## BLVRA – Biliverdin reductase A, Equus caballus

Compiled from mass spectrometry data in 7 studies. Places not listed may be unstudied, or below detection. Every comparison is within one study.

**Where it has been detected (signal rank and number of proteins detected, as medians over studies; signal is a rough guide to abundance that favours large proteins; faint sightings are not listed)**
right atrium  rank 1000 of 3900 (2 studies, 360 to 1700)
common digital extensor tendon  rank 1100 of 3800 (1 study)
articular cartilage  rank 980 of 3000 (1 study)
left atrium  rank 1100 of 3100 (3 studies, 360 to 1900)
superficial digital flexor tendon  rank 1400 of 4600 (1 study)
deep digital flexor tendon  rank 1400 of 3900 (1 study)
left ventricle  rank 1700 of 3600 (2 studies, 560 to 2800)
myofibroblasts  rank 1600 of 3200 (1 study)
endometrium  rank 1300 of 2000 (1 study)
right ventricle  rank 2100 of 4600 (1 study)